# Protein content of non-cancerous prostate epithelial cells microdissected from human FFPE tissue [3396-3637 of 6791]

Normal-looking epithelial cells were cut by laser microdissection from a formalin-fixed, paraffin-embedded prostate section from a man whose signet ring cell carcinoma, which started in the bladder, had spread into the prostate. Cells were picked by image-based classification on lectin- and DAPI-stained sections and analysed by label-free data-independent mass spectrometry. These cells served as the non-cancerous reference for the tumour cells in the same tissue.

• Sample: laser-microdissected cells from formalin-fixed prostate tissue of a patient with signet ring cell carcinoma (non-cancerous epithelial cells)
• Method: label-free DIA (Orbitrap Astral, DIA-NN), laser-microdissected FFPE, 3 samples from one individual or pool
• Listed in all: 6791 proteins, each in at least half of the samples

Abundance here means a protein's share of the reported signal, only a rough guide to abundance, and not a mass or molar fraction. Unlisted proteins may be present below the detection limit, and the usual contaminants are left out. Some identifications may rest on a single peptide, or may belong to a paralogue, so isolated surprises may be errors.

FMR1 (Fragile X messenger ribonucleoprotein 1): 31 ppm; ROCK1 (Rho-associated protein kinase 1): 31 ppm; DNAJA4 (DnaJ homolog subfamily A member 4): 31 ppm; AGK (Acylglycerol kinase, mitochondrial): 31 ppm; MBD2 (Methyl-CpG-binding domain protein 2): 31 ppm; MRPL3 (Large ribosomal subunit protein uL3m): 31 ppm; SARS2 (Serine--tRNA ligase, mitochondrial): 31 ppm; PES1 (Pescadillo homolog): 31 ppm; GTF3C1 (General transcription factor 3C polypeptide 1): 31 ppm; DNAJC13 (DnaJ homolog subfamily C member 13): 31 ppm; PARD6B (Partitioning defective 6 homolog beta): 31 ppm; SETD3 (Actin-histidine N-methyltransferase): 31 ppm; KIFBP (KIF-binding protein): 31 ppm; NUP37 (Nucleoporin Nup37): 31 ppm; MTFR1L (Mitochondrial fission regulator 1-like): 31 ppm; YTHDC1 (YTH domain-containing protein 1): 31 ppm; ACBD5 (Acyl-CoA-binding domain-containing protein 5): 31 ppm; CASK (Peripheral plasma membrane protein CASK): 31 ppm; THOC6 (THO complex subunit 6): 31 ppm; TMTC3 (Protein O-mannosyl-transferase TMTC3): 31 ppm; FUT8 (Alpha-(1,6)-fucosyltransferase): 31 ppm; PRCP (Lysosomal Pro-X carboxypeptidase): 31 ppm; COL12A1 (Collagen alpha-1(XII) chain): 31 ppm; NUP35 (Nucleoporin NUP35): 31 ppm; GPALPP1 (GPALPP motifs-containing protein 1): 31 ppm; UBR1 (E3 ubiquitin-protein ligase UBR1): 31 ppm; SLC44A4 (Choline transporter-like protein 4): 31 ppm; PDPK1/PDPK2P (3-phosphoinositide-dependent protein kinase 1): 31 ppm.
FAF1 (FAS-associated factor 1): 30 ppm; SHARPIN (Sharpin): 30 ppm; MRPS30 (Large ribosomal subunit protein mL65): 30 ppm; C19orf25 (UPF0449 protein C19orf25): 30 ppm; ANTXR1 (Anthrax toxin receptor 1): 30 ppm; C8orf33 (UPF0488 protein C8orf33): 30 ppm; GGCT (Gamma-glutamylcyclotransferase): 30 ppm; CRELD2 (Protein disulfide isomerase CRELD2): 30 ppm; UTP6 (U3 small nucleolar RNA-associated protein 6 homolog): 30 ppm; NAA10 (N-alpha-acetyltransferase 10): 30 ppm; GULP1 (PTB domain-containing engulfment adapter protein 1): 30 ppm; KGD4 (Alpha-ketoglutarate dehydrogenase component 4): 30 ppm; CLGN (Calmegin): 30 ppm; RNF170 (E3 ubiquitin-protein ligase RNF170): 30 ppm; CFAP20 (Cilia- and flagella-associated protein 20): 30 ppm; PPP6R3 (Serine/threonine-protein phosphatase 6 regulatory subunit 3): 30 ppm; PLEKHA5 (Pleckstrin homology domain-containing family A member 5): 30 ppm; HSPA13 (Heat shock 70 kDa protein 13): 30 ppm; ROGDI (Protein rogdi homolog): 30 ppm; CAPN7 (Calpain-7): 30 ppm; PLOD1 (Procollagen-lysine,2-oxoglutarate 5-dioxygenase 1): 30 ppm; GALC (Galactocerebrosidase): 30 ppm; BTF3 (Transcription factor BTF3): 30 ppm; KIF2A (Kinesin-like protein KIF2A): 30 ppm; TGFBRAP1 (Transforming growth factor-beta receptor-associated protein 1): 30 ppm; SIRT2 (NAD-dependent protein deacetylase sirtuin-2): 30 ppm; NAA50 (N-alpha-acetyltransferase 50): 30 ppm; LYRM7 (Complex III assembly factor LYRM7): 30 ppm.
LMO7 (LIM domain only protein 7): 30 ppm; MRPL48 (Large ribosomal subunit protein mL48): 30 ppm; EXOSC4 (Exosome complex component RRP41): 30 ppm; HLA-E (HLA class I histocompatibility antigen, alpha chain E): 30 ppm; PPP5C (Serine/threonine-protein phosphatase 5): 30 ppm; PEX6 (Peroxisomal ATPase PEX6): 30 ppm; SLC27A2 (Long-chain fatty acid transport protein 2): 30 ppm; LAS1L (Ribosomal biogenesis protein LAS1L): 30 ppm; SUN2 (SUN domain-containing protein 2): 30 ppm; CHAMP1 (Chromosome alignment-maintaining phosphoprotein 1): 30 ppm; ANO7 (Anoctamin-7): 30 ppm; DDX50 (ATP-dependent RNA helicase DDX50): 30 ppm; DDX18 (ATP-dependent RNA helicase DDX18): 30 ppm; REG1A (Lithostathine-1-alpha): 30 ppm, seen in 2 of 3; SLC37A4 (Glucose-6-phosphate exchanger SLC37A4): 30 ppm; DHX16 (Pre-mRNA-splicing factor ATP-dependent RNA helicase DHX16): 30 ppm; FCSK (L-fucose kinase): 30 ppm; RRS1 (Ribosome biogenesis regulatory protein homolog): 30 ppm; MRPL45 (Large ribosomal subunit protein mL45): 30 ppm; RABEP2 (Rab GTPase-binding effector protein 2): 30 ppm; FECH (Ferrochelatase, mitochondrial): 30 ppm; KREMEN2 (Kremen protein 2): 30 ppm; NDUFAF2 (NADH dehydrogenase [ubiquinone] 1 alpha subcomplex assembly factor 2): 30 ppm; EXOC5 (Exocyst complex component 5): 30 ppm; ZC3HC1 (Zinc finger C3HC-type protein 1): 30 ppm; ALKBH5 (RNA demethylase ALKBH5): 30 ppm; KLC2 (Kinesin light chain 2): 30 ppm; ASL (Argininosuccinate lyase): 30 ppm.
APOBR (Apolipoprotein B receptor): 30 ppm; RNF2 (E3 ubiquitin-protein ligase RING2): 30 ppm; MAN2B2 (Epididymis-specific alpha-mannosidase): 30 ppm; SPON1 (Spondin-1): 30 ppm; PHAX (Phosphorylated adapter RNA export protein): 29 ppm; FHIP2A (FHF complex subunit HOOK interacting protein 2A): 29 ppm; NDUFA11 (NADH dehydrogenase [ubiquinone] 1 alpha subcomplex subunit 11): 29 ppm; B3GAT3 (Galactosylgalactosylxylosylprotein 3-beta-glucuronosyltransferase 3): 29 ppm; ZCCHC8 (Zinc finger CCHC domain-containing protein 8): 29 ppm; MAPKAPK2 (MAP kinase-activated protein kinase 2): 29 ppm; LRG1 (Leucine-rich alpha-2-glycoprotein): 29 ppm; MAN1A2 (Mannosyl-oligosaccharide 1,2-alpha-mannosidase IB): 29 ppm; FAM114A2 (Protein FAM114A2): 29 ppm; VPS13A (Intermembrane lipid transfer protein VPS13A): 29 ppm; DUT (Deoxyuridine 5'-triphosphate nucleotidohydrolase, mitochondrial): 29 ppm; KDM5C (Lysine-specific demethylase 5C): 29 ppm; ATP5MK (ATP synthase F(0) complex subunit k, mitochondrial): 29 ppm; ARMC8 (Armadillo repeat-containing protein 8): 29 ppm; PPP6C (Serine/threonine-protein phosphatase 6 catalytic subunit): 29 ppm; AR (Androgen receptor): 29 ppm; CFAP44 (Cilia- and flagella-associated protein 44): 29 ppm; STRN3 (Striatin-3): 29 ppm; TAB1 (TGF-beta-activated kinase 1 and MAP3K7-binding protein 1): 29 ppm; ANXA9 (Annexin A9): 29 ppm; LSP1 (Lymphocyte-specific protein 1): 29 ppm; KCTD12 (BTB/POZ domain-containing protein KCTD12): 29 ppm; LARP7 (La-related protein 7): 29 ppm; PELO (Protein pelota homolog): 29 ppm.
HS6ST1 (Heparan-sulfate 6-O-sulfotransferase 1): 29 ppm; USP15 (Ubiquitin carboxyl-terminal hydrolase 15): 29 ppm; CMTR1 (Cap-specific mRNA (nucleoside-2'-O-)-methyltransferase 1): 29 ppm; HTT (Huntingtin): 29 ppm; PDK2 ([Pyruvate dehydrogenase (acetyl-transferring)] kinase isozyme 2, mitochondrial): 29 ppm; LYST (Lysosomal-trafficking regulator): 29 ppm, seen in 2 of 3; GSK3B (Glycogen synthase kinase-3 beta): 29 ppm; THOC2 (THO complex subunit 2): 29 ppm; FAM98C (Protein FAM98C): 29 ppm; AASS (Alpha-aminoadipic semialdehyde synthase, mitochondrial): 29 ppm; ATP7A (Copper-transporting ATPase 1): 29 ppm; PIGO (GPI ethanolamine phosphate transferase 3, catalytic subunit): 29 ppm; CLUH (Clustered mitochondria protein homolog): 29 ppm; ATL2 (Atlastin-2): 29 ppm; STX17 (Syntaxin-17): 29 ppm; AKAP1 (A-kinase anchor protein 1, mitochondrial): 29 ppm; VPS11 (Vacuolar protein sorting-associated protein 11 homolog): 29 ppm; MMS19 (MMS19 nucleotide excision repair protein homolog): 29 ppm; SYNRG (Synergin gamma): 29 ppm; NMD3 (60S ribosomal export protein NMD3): 29 ppm; STK10 (Serine/threonine-protein kinase 10): 29 ppm; PTP4A2 (Protein tyrosine phosphatase type IVA 2): 29 ppm; BCAP29 (B-cell receptor-associated protein 29): 29 ppm; TIMM22 (Mitochondrial import inner membrane translocase subunit Tim22): 29 ppm; INTS7 (Integrator complex subunit 7): 29 ppm; DPP8 (Dipeptidyl peptidase 8): 29 ppm; TRIM3 (Tripartite motif-containing protein 3): 29 ppm; PI4K2A (Phosphatidylinositol 4-kinase type 2-alpha): 29 ppm.
TNC (Tenascin): 29 ppm; CCDC93 (Coiled-coil domain-containing protein 93): 29 ppm; SCFD2 (Sec1 family domain-containing protein 2): 29 ppm; CARM1 (Histone-arginine methyltransferase CARM1): 29 ppm; DGUOK (Deoxyguanosine kinase, mitochondrial): 29 ppm; USP46 (Ubiquitin carboxyl-terminal hydrolase 46): 29 ppm; NGLY1 (Peptide-N(4)-(N-acetyl-beta-glucosaminyl)asparagine amidase): 29 ppm; MGMT (Methylated-DNA--protein-cysteine methyltransferase): 29 ppm; LAMB3 (Laminin subunit beta-3): 29 ppm; MCUR1 (Mitochondrial calcium uniporter regulator 1): 29 ppm; TRIOBP (TRIO and F-actin-binding protein): 29 ppm; RPIA (Ribose-5-phosphate isomerase): 29 ppm; EXOC6 (Exocyst complex component 6): 29 ppm; PHF2 (Lysine-specific demethylase PHF2): 29 ppm; MYCBP2 (E3 ubiquitin-protein ligase MYCBP2): 29 ppm; DPY19L3 (Protein C-mannosyl-transferase DPY19L3): 29 ppm; KCNJ5 (G protein-activated inward rectifier potassium channel 4): 29 ppm, seen in 2 of 3; TAMM41 (Phosphatidate cytidylyltransferase, mitochondrial): 29 ppm; MSRA (Mitochondrial peptide methionine sulfoxide reductase): 29 ppm; NLRP2 (NACHT, LRR and PYD domains-containing protein 2): 28 ppm; MT-CYB (Cytochrome b): 28 ppm; DTD1 (D-aminoacyl-tRNA deacylase 1): 28 ppm; ADI1 (Acireductone dioxygenase): 28 ppm; SURF6 (Surfeit locus protein 6): 28 ppm; SMAP2 (Stromal membrane-associated protein 2): 28 ppm; BCAS1 (Breast carcinoma-amplified sequence 1): 28 ppm; INSR (Insulin receptor): 28 ppm; WDR91 (WD repeat-containing protein 91): 28 ppm.
LRRC41 (Leucine-rich repeat-containing protein 41): 28 ppm; PPWD1 (Peptidylprolyl isomerase domain and WD repeat-containing protein 1): 28 ppm; PAIP2 (Polyadenylate-binding protein-interacting protein 2): 28 ppm; DDX54 (ATP-dependent RNA helicase DDX54): 28 ppm; HEATR5B (HEAT repeat-containing protein 5B): 28 ppm; TBC1D30 (TBC1 domain family member 30): 28 ppm; PARP9 (Protein mono-ADP-ribosyltransferase PARP9): 28 ppm; TNPO2 (Transportin-2): 28 ppm; RFC4 (Replication factor C subunit 4): 28 ppm; KCNQ1 (Potassium voltage-gated channel subfamily KQT member 1): 28 ppm, seen in 2 of 3; TXN2 (Thioredoxin, mitochondrial): 28 ppm; RBM42 (RNA-binding protein 42): 28 ppm; WASHC4 (WASH complex subunit 4): 28 ppm; ZMYM2 (Zinc finger MYM-type protein 2): 28 ppm; PRPF38A (Pre-mRNA-splicing factor 38A): 28 ppm; ASPSCR1 (Tether containing UBX domain for GLUT4): 28 ppm; ENGASE (Cytosolic endo-beta-N-acetylglucosaminidase): 28 ppm; EFL1 (Elongation factor-like GTPase 1): 28 ppm; TIMM29 (Mitochondrial import inner membrane translocase subunit Tim29): 28 ppm; SEH1L (Nucleoporin SEH1): 28 ppm; EHHADH (Peroxisomal bifunctional enzyme): 28 ppm; IGHV3-7 (Immunoglobulin heavy variable 3-7): 28 ppm; KIAA0319L (Dyslexia-associated protein KIAA0319-like protein): 28 ppm; TMEM230 (Transmembrane protein 230): 28 ppm; GTF3C5 (General transcription factor 3C polypeptide 5): 28 ppm; FAM9C/FAM9B (Protein FAM9C): 28 ppm; GTF2B (Transcription initiation factor IIB): 28 ppm; FN3K (Fructosamine-3-kinase): 28 ppm.
TRIP4 (Activating signal cointegrator 1): 28 ppm; CEPT1 (Choline/ethanolaminephosphotransferase 1): 28 ppm; GPKOW (G-patch domain and KOW motifs-containing protein): 28 ppm; ATG16L1 (Autophagy-related protein 16-1): 28 ppm; USP47 (Ubiquitin carboxyl-terminal hydrolase 47): 28 ppm; GSK3A (Glycogen synthase kinase-3 alpha): 28 ppm; A0A0J9YY99 (Ig-like domain-containing protein): 28 ppm; XPNPEP3 (Xaa-Pro aminopeptidase 3): 28 ppm; TOR1B (Torsin-1B): 28 ppm; CLPTM1 (Putative lipid scramblase CLPTM1): 28 ppm; RRP12 (RRP12-like protein): 28 ppm; PHRF1 (PHD and RING finger domain-containing protein 1): 28 ppm; NDUFB7 (NADH dehydrogenase [ubiquinone] 1 beta subcomplex subunit 7): 28 ppm; DBN1 (Drebrin): 28 ppm; PPP4R3A (Serine/threonine-protein phosphatase 4 regulatory subunit 3A): 28 ppm; ERBIN (Erbin): 28 ppm; C8orf82 (UPF0598 protein C8orf82): 28 ppm; TCAF1 (TRPM8 channel-associated factor 1): 28 ppm; CYBC1 (Cytochrome b-245 chaperone 1): 28 ppm; BABAM2 (BRISC and BRCA1-A complex member 2): 28 ppm; PRKD1 (Serine/threonine-protein kinase D1): 28 ppm; RAP2B (Ras-related protein Rap-2b): 28 ppm; VEZT (Vezatin): 28 ppm; VKORC1L1 (Vitamin K epoxide reductase complex subunit 1-like protein 1): 28 ppm; SMARCA1 (SWI/SNF-related matrix-associated actin-dependent regulator of chromatin subfamily A member 1): 28 ppm; FRK (Tyrosine-protein kinase FRK): 28 ppm; CNOT2 (CCR4-NOT transcription complex subunit 2): 28 ppm; EFEMP1 (EGF-containing fibulin-like extracellular matrix protein 1): 28 ppm.
PPP1R9A (Neurabin-1): 28 ppm; CDK2 (Cyclin-dependent kinase 2): 28 ppm; SAP30BP (SAP30-binding protein): 28 ppm; TRIM2 (Tripartite motif-containing protein 2): 28 ppm; SYNE2 (Nesprin-2): 28 ppm; THOC5 (THO complex subunit 5): 27 ppm; RFC2 (Replication factor C subunit 2): 27 ppm; ISLR (Immunoglobulin superfamily containing leucine-rich repeat protein): 27 ppm; IFT25 (Intraflagellar transport protein 25 homolog): 27 ppm; URI1 (Unconventional prefoldin RPB5 interactor 1): 27 ppm; INPP1 (Inositol polyphosphate 1-phosphatase): 27 ppm; LSM12 (Protein LSM12): 27 ppm; CNOT6L (CCR4-NOT transcription complex subunit 6-like): 27 ppm; IGF1R (Insulin-like growth factor 1 receptor): 27 ppm; LDHD (Probable D-lactate dehydrogenase, mitochondrial): 27 ppm; MRPS15 (Small ribosomal subunit protein uS15m): 27 ppm; WDR48 (WD repeat-containing protein 48): 27 ppm; MRPL21 (Large ribosomal subunit protein bL21m): 27 ppm.